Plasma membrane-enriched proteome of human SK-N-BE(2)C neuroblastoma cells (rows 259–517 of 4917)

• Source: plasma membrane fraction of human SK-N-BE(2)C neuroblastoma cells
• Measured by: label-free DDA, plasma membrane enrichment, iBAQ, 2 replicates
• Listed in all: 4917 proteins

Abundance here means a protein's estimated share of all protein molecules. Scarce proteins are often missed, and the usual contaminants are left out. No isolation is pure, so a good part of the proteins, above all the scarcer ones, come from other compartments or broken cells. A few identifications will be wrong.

gene,protein_name,abundance (ppm),annotated_in
NDUFS2,"NADH dehydrogenase [ubiquinone] iron-sulfur protein 2, mitochondrial",840,mitochondrion
TUBB4B,Tubulin beta-4B chain,830,cytoplasm and cytoskeleton
GANAB,Neutral alpha-glucosidase AB,820,endoplasmic reticulum and Golgi
RPS14,Small ribosomal subunit protein uS11,820,cytoplasm and nucleus
STOML2,"Stomatin-like protein 2, mitochondrial",820,cell membrane and mitochondrion
RPL21,Large ribosomal subunit protein eL21,810,cytoplasm and cytosol
RPL6,Large ribosomal subunit protein eL6,800,cytoplasm and cytosol
RPL15,Large ribosomal subunit protein eL15,800,cytoplasm
PRCP,Lysosomal Pro-X carboxypeptidase,800,lysosome
DDOST,Dolichyl-diphosphooligosaccharide--protein glycosyltransferase 48 kDa subunit,790,endoplasmic reticulum
TOMM40,Mitochondrial import receptor subunit TOM40 homolog,790,mitochondrion
BANF1,Barrier-to-autointegration factor,780,nucleus and chromosome
YWHAB,14-3-3 protein beta/alpha,780,cytoplasm and melanosome
ESYT1,Extended synaptotagmin-1,780,endoplasmic reticulum and cell membrane
RPS16,Small ribosomal subunit protein uS9,780,cytoplasm and nucleus
PDIA4,Protein disulfide-isomerase A4,780,endoplasmic reticulum and melanosome
NDUFB10,NADH dehydrogenase [ubiquinone] 1 beta subcomplex subunit 10,770,mitochondrion
HYOU1,Hypoxia up-regulated protein 1,770,endoplasmic reticulum
SLC7A5,Large neutral amino acids transporter small subunit 1,760,apical cell membrane and cell membrane
H2AZ2/H2AZ1,Histone H2A.V,760,nucleus and chromosome
TMEM192,Transmembrane protein 192,750,lysosome and late endosome
IGF2,Insulin-like growth factor 2,750,secreted
RPL14,Large ribosomal subunit protein eL14,750,cytoplasm
CACNA2D1,Voltage-dependent calcium channel subunit alpha-2/delta-1,750,membrane and cell membrane
RAP1A,Ras-related protein Rap-1A,750,cell membrane and cytoplasm
NDUFB4,NADH dehydrogenase [ubiquinone] 1 beta subcomplex subunit 4,740,mitochondrion
VAPA,Vesicle-associated membrane protein-associated protein A,740,endoplasmic reticulum and cell membrane
ANXA6,Annexin A6,740,cytoplasm and melanosome
MTX2,Metaxin-2,740,mitochondrion
CTNND1,Catenin delta-1,730,cell junction and adherens junction
GNG5,Guanine nucleotide-binding protein G(I)/G(S)/G(O) subunit gamma-5,730,cell membrane
CHP1,Calcineurin B homologous protein 1,730,nucleus and cytoplasm
LAMTOR2,Ragulator complex protein LAMTOR2,730,late endosome membrane and lysosome
MT-CO2,Cytochrome c oxidase subunit 2,720,mitochondrion
NUCB1,Nucleobindin-1,720,Golgi and cytoplasm
RPS3,Small ribosomal subunit protein uS3,720,cytoplasm and nucleus
RPS20,Small ribosomal subunit protein uS10,710,cytoplasm
BCAP31,B-cell receptor-associated protein 31,710,endoplasmic reticulum
NCL,Nucleolin,710,nucleus and nucleolus
RPL34,Large ribosomal subunit protein eL34,710,cytoplasm and cytosol
ARL8B,ADP-ribosylation factor-like protein 8B,700,late endosome membrane and lysosome
RPS2,Small ribosomal subunit protein uS5,690,cytoplasm and nucleus
NDUFS5,NADH dehydrogenase [ubiquinone] iron-sulfur protein 5,690,mitochondrion
TMED4,Transmembrane emp24 domain-containing protein 4,690,endoplasmic reticulum
IER3IP1,Immediate early response 3-interacting protein 1,690,endoplasmic reticulum
RPS10/RPS10P5,Small ribosomal subunit protein eS10,690,cytoplasm and nucleus
SYT1,Synaptotagmin-1,680,cytoplasmic vesicle and secretory vesicle membrane
SEPTIN6,Septin-6,680,cytoplasm and cytoskeleton
EGFR,Epidermal growth factor receptor,680,cell membrane and endoplasmic reticulum
GBA1,Lysosomal acid glucosylceramidase,680,lysosome
TMED9,Transmembrane emp24 domain-containing protein 9,680,endoplasmic reticulum and Golgi
HRAS,GTPase HRas,670,cell membrane and Golgi
NNT,"NAD(P) transhydrogenase, mitochondrial",670,mitochondrion
SEC61B,Protein transport protein Sec61 subunit beta,670,endoplasmic reticulum
SPCS2,Signal peptidase complex subunit 2,670,endoplasmic reticulum
SCG2,Secretogranin-2,670,secreted
TPM4,Tropomyosin alpha-4 chain,670,cytoplasm and cytoskeleton
SCAMP4,Secretory carrier-associated membrane protein 4,670,membrane
VGF,Neurosecretory protein VGF,670,secreted and cytoplasmic vesicle
CD47,Leukocyte surface antigen CD47,660,cell membrane
ABCC1,Multidrug resistance-associated protein 1,660,cell membrane and basolateral cell membrane
SEC11A,Signal peptidase complex catalytic subunit SEC11A,660,endoplasmic reticulum
FAU,Ubiquitin-like FUBI-ribosomal protein eS30 fusion protein,660,cytoplasm and nucleus
SEC61G,Protein transport protein Sec61 subunit gamma,660,endoplasmic reticulum
TUBA1A,Tubulin alpha-1A chain,660,cytoplasm and cytoskeleton
SOD1,Superoxide dismutase [Cu-Zn],660,cytoplasm and nucleus
RANBP1,Ran-specific GTPase-activating protein,660,
ROMO1,Reactive oxygen species modulator 1,650,mitochondrion
ATAD3A,ATPase family AAA domain-containing protein 3A,650,mitochondrion
TM9SF2,Transmembrane 9 superfamily member 2,650,endosome membrane and Golgi
ATP6V1F,V-type proton ATPase subunit F,650,cytoplasmic vesicle and secretory vesicle
SPRY4,Protein sprouty homolog 4,650,cytoplasm and cell projection
PRAF2,PRA1 family protein 2,640,endosome membrane
TMEM97,Sigma intracellular receptor 2,640,rough endoplasmic reticulum membrane and nucleus
SDHA,"Succinate dehydrogenase [ubiquinone] flavoprotein subunit, mitochondrial",640,mitochondrion
UQCR10,Cytochrome b-c1 complex subunit 9,640,mitochondrion
RPL24,Large ribosomal subunit protein eL24,640,cytoplasm
CKMT1A,"Creatine kinase U-type, mitochondrial",630,mitochondrion
TTYH3,Protein tweety homolog 3,630,cell membrane
SCAMP2,Secretory carrier-associated membrane protein 2,630,Golgi and recycling endosome membrane
CLTC,Clathrin heavy chain 1,620,cytoplasmic vesicle membrane and membrane
PGAM5,"Serine/threonine-protein phosphatase PGAM5, mitochondrial",620,mitochondrion
NDUFA3,NADH dehydrogenase [ubiquinone] 1 alpha subcomplex subunit 3,620,mitochondrion
ST13/ST13P5/ST13P4,Hsc70-interacting protein,620,cytoplasm
CNTN1,Contactin-1,610,cell membrane
RAB21,Ras-related protein Rab-21,610,endoplasmic reticulum and Golgi
EIF5A/EIF5AL1,Eukaryotic translation initiation factor 5A-1,610,cytoplasm and nucleus
RPS27,Small ribosomal subunit protein eS27,610,cytoplasm and nucleus
SPNS1,Protein spinster homolog 1,610,lysosome and mitochondrion
TMEM109,Voltage-gated monoatomic cation channel TMEM109,610,nucleus and endoplasmic reticulum
HSPA9,"Stress-70 protein, mitochondrial",610,mitochondrion and nucleus
PTGES3,Prostaglandin E synthase 3,610,cytoplasm
TIMM50,Mitochondrial import inner membrane translocase subunit TIM50,610,mitochondrion and nucleus
PPP2R1A,Serine/threonine-protein phosphatase 2A 65 kDa regulatory subunit A alpha isoform,600,cytoplasm and nucleus
CCT3,T-complex protein 1 subunit gamma,600,cytoplasm
VAPB,Vesicle-associated membrane protein-associated protein B/C,600,endoplasmic reticulum
APMAP,Adipocyte plasma membrane-associated protein,600,membrane
RPL8,Large ribosomal subunit protein uL2,590,cytoplasm
PGRMC1,Membrane-associated progesterone receptor component 1,590,microsome membrane and smooth endoplasmic reticulum membrane
VDAC3,Non-selective voltage-gated ion channel VDAC3,590,mitochondrion and membrane
HSD17B12,Very-long-chain 3-oxoacyl-CoA reductase,590,endoplasmic reticulum
KTN1,Kinectin,590,endoplasmic reticulum
PTBP1,Polypyrimidine tract-binding protein 1,590,nucleus
KRTCAP2,Dolichyl-diphosphooligosaccharide--protein glycosyltransferase subunit KCP2,580,endoplasmic reticulum
BCS1L,Mitochondrial chaperone BCS1,580,mitochondrion
FABP5,Fatty acid-binding protein 5,580,cytoplasm and nucleus
SDF4,45 kDa calcium-binding protein,580,Golgi and cytoplasm
PEBP1,Phosphatidylethanolamine-binding protein 1,580,cytoplasm
ERLIN2,Erlin-2,570,endoplasmic reticulum
UQCRB,Cytochrome b-c1 complex subunit 7,570,mitochondrion
VKORC1L1,Vitamin K epoxide reductase complex subunit 1-like protein 1,570,endoplasmic reticulum
STMN2,Stathmin-2,570,cytoplasm and perinuclear region
RPL9,Large ribosomal subunit protein uL6,570,cytoplasm
TMED2,Transmembrane emp24 domain-containing protein 2,570,cytoplasmic vesicle membrane and cytoplasmic vesicle
CYC1,"Cytochrome c1, heme protein, mitochondrial",570,mitochondrion
ACTN4,Alpha-actinin-4,560,nucleus and cytoplasm
CHGB,Secretogranin-1,560,secreted
MYL6,Myosin light polypeptide 6,560,
CDK5,Cyclin-dependent kinase 5,560,cytoplasm and nucleus
RACK1,Small ribosomal subunit protein RACK1,560,cell membrane and cytoplasm
SRP9,Signal recognition particle 9 kDa protein,560,cytoplasm
NDUFS1,"NADH-ubiquinone oxidoreductase 75 kDa subunit, mitochondrial",550,mitochondrion
PTTG1IP,Pituitary tumor-transforming gene 1 protein-interacting protein,550,membrane and cytoplasm
COX20,"Cytochrome c oxidase assembly protein COX20, mitochondrial",550,mitochondrion
LMAN2,Vesicular integral-membrane protein VIP36,550,endoplasmic reticulum and Golgi
JUP,Junction plakoglobin,550,cell junction and adherens junction
RPL3,Large ribosomal subunit protein uL3,550,nucleus and nucleolus
NDUFA12,NADH dehydrogenase [ubiquinone] 1 alpha subcomplex subunit 12,550,mitochondrion
CDIPT,CDP-diacylglycerol--inositol 3-phosphatidyltransferase,540,endoplasmic reticulum and cell membrane
MGST3,"Glutathione S-transferase 3, mitochondrial",540,mitochondrion
GPI,Glucose-6-phosphate isomerase,540,cytoplasm and secreted
FASN,Fatty acid synthase,540,cytoplasm and melanosome
CCT8,T-complex protein 1 subunit theta,540,cytoplasm and cytoskeleton
REEP5,Receptor expression-enhancing protein 5,530,endoplasmic reticulum and sarcoplasmic reticulum membrane
MCFD2,Multiple coagulation factor deficiency protein 2,530,endoplasmic reticulum and Golgi
PAICS,Bifunctional phosphoribosylaminoimidazole carboxylase/phosphoribosylaminoimidazole succinocarboxamide synthetase,530,
CPNE3,Copine-3,530,nucleus and cytoplasm
SPCS3,Signal peptidase complex subunit 3,530,endoplasmic reticulum
SFXN3,Sideroflexin-3,530,mitochondrion
DNAJC5,DnaJ homolog subfamily C member 5,520,cytoplasm and cytosol
NIPSNAP1,Protein NipSnap homolog 1,520,mitochondrion
DPYSL2,Dihydropyrimidinase-related protein 2,520,cytoplasm and cytosol
ECE1,Endothelin-converting enzyme 1,520,cell membrane
RPL35,Large ribosomal subunit protein uL29,520,cytoplasm
NDUFA9,"NADH dehydrogenase [ubiquinone] 1 alpha subcomplex subunit 9, mitochondrial",520,mitochondrion
AGK,"Acylglycerol kinase, mitochondrial",520,mitochondrion
NAPA,Alpha-soluble NSF attachment protein,520,cell membrane
SCARB1,Scavenger receptor class B member 1,520,cell membrane and membrane
TM9SF4,Transmembrane 9 superfamily member 4,520,membrane and Golgi
GDI2,Rab GDP dissociation inhibitor beta,510,cytoplasm and membrane
HIGD2A,"HIG1 domain family member 2A, mitochondrial",510,mitochondrion
MRPL12,Large ribosomal subunit protein bL12m,510,mitochondrion
FSCN1,Fascin,510,cytoplasm and cytosol
DLK1,Protein delta homolog 1,510,membrane and cytoplasm
AIFM1,"Apoptosis-inducing factor 1, mitochondrial",510,mitochondrion and cytoplasm
CDH2,Cadherin-2,510,cell membrane and sarcolemma
CTSC,Dipeptidyl peptidase 1,510,lysosome
COX6A1,"Cytochrome c oxidase subunit 6A1, mitochondrial",510,mitochondrion
MPDU1,Mannose-P-dolichol utilization defect 1 protein,500,membrane
DBN1,Drebrin,500,cytoplasm and cell projection
VCP,Transitional endoplasmic reticulum ATPase,500,cytoplasm and cytosol
HPCAL1,Hippocalcin-like protein 1,500,membrane
C1QBP,"Complement component 1 Q subcomponent-binding protein, mitochondrial",500,mitochondrion and nucleus
RPSA,Small ribosomal subunit protein uS2,500,cell membrane and cytoplasm
CCT2,T-complex protein 1 subunit beta,500,cytoplasm
SYNGR1,Synaptogyrin-1,500,cytoplasmic vesicle and secretory vesicle
MGST2,Microsomal glutathione S-transferase 2,490,endoplasmic reticulum and microsome membrane
APOO,MICOS complex subunit MIC26,490,mitochondrion and secreted
IGFBP2,Insulin-like growth factor-binding protein 2,490,secreted
RER1,Protein RER1,490,Golgi
HADHA,"Trifunctional enzyme subunit alpha, mitochondrial",490,mitochondrion
XRCC6,X-ray repair cross-complementing protein 6,490,nucleus and chromosome
M6PR,Cation-dependent mannose-6-phosphate receptor,480,lysosome
HMOX2,Heme oxygenase 2,480,microsome membrane and endoplasmic reticulum
NDUFB1,NADH dehydrogenase [ubiquinone] 1 beta subcomplex subunit 1,480,mitochondrion
STXBP1,Syntaxin-binding protein 1,480,cytoplasm and cytosol
ERO1A,ERO1-like protein alpha,480,endoplasmic reticulum and Golgi
TMED5,Transmembrane emp24 domain-containing protein 5,480,endoplasmic reticulum and Golgi
HSD17B10,3-hydroxyacyl-CoA dehydrogenase type-2,480,mitochondrion
NDUFA10,"NADH dehydrogenase [ubiquinone] 1 alpha subcomplex subunit 10, mitochondrial",480,mitochondrion
NCLN,BOS complex subunit NCLN,480,endoplasmic reticulum
ATP5F1D,"ATP synthase F(1) complex subunit delta, mitochondrial",470,mitochondrion
RPL5,Large ribosomal subunit protein uL18,470,cytoplasm and nucleus
MTDH,Protein LYRIC,470,endoplasmic reticulum and nucleus
HNRNPU,Heterogeneous nuclear ribonucleoprotein U,470,nucleus and chromosome
UQCRC1,"Cytochrome b-c1 complex subunit 1, mitochondrial",470,mitochondrion
TMX1,Thioredoxin-related transmembrane protein 1,470,endoplasmic reticulum and mitochondrion
CASK,Peripheral plasma membrane protein CASK,470,nucleus and cytoplasm
SLC38A1,Sodium-coupled neutral amino acid symporter 1,470,cell membrane
CRIP2,Cysteine-rich protein 2,470,
PRDX6,Peroxiredoxin-6,470,cytoplasm and lysosome
CCT5,T-complex protein 1 subunit epsilon,470,cytoplasm and cytoskeleton
NDUFS4,"NADH dehydrogenase [ubiquinone] iron-sulfur protein 4, mitochondrial",460,mitochondrion
CNTFR,Ciliary neurotrophic factor receptor subunit alpha,460,cell membrane
CAPZA2,F-actin-capping protein subunit alpha-2,460,
CKAP4,Cytoskeleton-associated protein 4,460,endoplasmic reticulum and cell membrane
FAF2,FAS-associated factor 2,460,cytoplasm and lipid droplet
SVIP,Small VCP/p97-interacting protein,460,membrane and smooth endoplasmic reticulum membrane
CTSB,Cathepsin B,460,lysosome and melanosome
SNAP25,Synaptosomal-associated protein 25,460,cytoplasm and perinuclear region
PODXL2,Podocalyxin-like protein 2,460,membrane
UBE2G2,Ubiquitin-conjugating enzyme E2 G2,450,endoplasmic reticulum and lipid droplet
PANX1,Pannexin-1,450,cell membrane and endoplasmic reticulum
RPS29,Small ribosomal subunit protein uS14,450,cytoplasm and cytosol
EIF4A1,Eukaryotic initiation factor 4A-I,450,cytoplasm and perinuclear region
PI4K2A,Phosphatidylinositol 4-kinase type 2-alpha,440,Golgi and membrane raft
AP2B1,AP-2 complex subunit beta,440,cell membrane and membrane
RPL18A,Large ribosomal subunit protein eL20,440,cytoplasm
RPS18,Small ribosomal subunit protein uS13,440,cytoplasm
CAPZA1,F-actin-capping protein subunit alpha-1,440,cytoplasm and cytoskeleton
TOMM5,Mitochondrial import receptor subunit TOM5 homolog,440,mitochondrion
RAB18,Ras-related protein Rab-18,430,endoplasmic reticulum and Golgi
MYH10,Myosin-10,430,cell projection and lamellipodium
SLC38A2,Sodium-coupled neutral amino acid symporter 2,430,cell membrane
PIGU,GPI-anchor transamidase component PIGU,430,endoplasmic reticulum
ILVBL,2-hydroxyacyl-CoA lyase 2,430,endoplasmic reticulum
SARS1,"Serine--tRNA ligase, cytoplasmic",430,cytoplasm and nucleus
CPNE1,Copine-1,430,nucleus and cytoplasm
SLC30A1,Proton-coupled zinc antiporter SLC30A1,430,cell membrane and basolateral cell membrane
FKBP10,Peptidyl-prolyl cis-trans isomerase FKBP10,430,endoplasmic reticulum
PRDX4,Peroxiredoxin-4,430,cytoplasm and endoplasmic reticulum
KPNB1,Importin subunit beta-1,430,cytoplasm and nucleus
RPL13A,Large ribosomal subunit protein uL13,420,cytoplasm
HNRNPK,Heterogeneous nuclear ribonucleoprotein K,420,cytoplasm and nucleus
CCDC47,PAT complex subunit CCDC47,420,endoplasmic reticulum and rough endoplasmic reticulum membrane
NDUFV1,"NADH dehydrogenase [ubiquinone] flavoprotein 1, mitochondrial",420,mitochondrion
TMEM167A,Protein kish-A,420,Golgi
RPL17,Large ribosomal subunit protein uL22,420,cytoplasm
TOMM20,Mitochondrial import receptor subunit TOM20 homolog,420,mitochondrion
HCCS,Holocytochrome c-type synthase,420,mitochondrion and membrane
STX6,Syntaxin-6,420,Golgi and recycling endosome membrane
SYP,Synaptophysin,420,cytoplasmic vesicle and secretory vesicle
LBR,Delta(14)-sterol reductase LBR,420,nucleus and endoplasmic reticulum
GOLGA7,Golgin subfamily A member 7,420,Golgi
SPTAN1,"Spectrin alpha chain, non-erythrocytic 1",410,cytoplasm and cytoskeleton
SCRIB,Protein scribble homolog,410,cell membrane and cell junction
ATP2B1,Plasma membrane calcium-transporting ATPase 1,410,cell membrane and basolateral cell membrane
UBE2N,Ubiquitin-conjugating enzyme E2 N,410,nucleus and cytoplasm
CERS2,Ceramide synthase 2,410,endoplasmic reticulum
RBP1,Retinol-binding protein 1,410,cytoplasm and lipid droplet
TOMM7,Mitochondrial import receptor subunit TOM7 homolog,410,mitochondrion
CYB5B,Cytochrome b5 type B,410,mitochondrion
GAP43,Neuromodulin,410,cell membrane and cell projection
GNAI1,Guanine nucleotide-binding protein G(i) subunit alpha-1,410,nucleus and cytoplasm
NME1,Nucleoside diphosphate kinase A,410,cytoplasm and nucleus
TIMM9,Mitochondrial import inner membrane translocase subunit Tim9,400,mitochondrion
STX1A,Syntaxin-1A,400,cytoplasmic vesicle and secretory vesicle
UQCRQ,Cytochrome b-c1 complex subunit 8,400,mitochondrion
PA2G4,Proliferation-associated protein 2G4,400,cytoplasm and nucleus
SLC25A4,ADP/ATP translocase 1,400,mitochondrion and membrane
PAM16,Mitochondrial import inner membrane translocase subunit TIM16,400,mitochondrion
RAP2C,Ras-related protein Rap-2c,390,cytoplasm and recycling endosome membrane
PRXL2A,Peroxiredoxin-like 2A,390,cytoplasm and secreted
HNRNPA1,Heterogeneous nuclear ribonucleoprotein A1,390,nucleus and cytoplasm
OCIAD1,OCIA domain-containing protein 1,390,endosome
SRP14,Signal recognition particle 14 kDa protein,390,cytoplasm
NDUFB8,"NADH dehydrogenase [ubiquinone] 1 beta subcomplex subunit 8, mitochondrial",390,mitochondrion
CADM1,Cell adhesion molecule 1,390,cell membrane and synapse
NDFIP1,NEDD4 family-interacting protein 1,390,endosome membrane and Golgi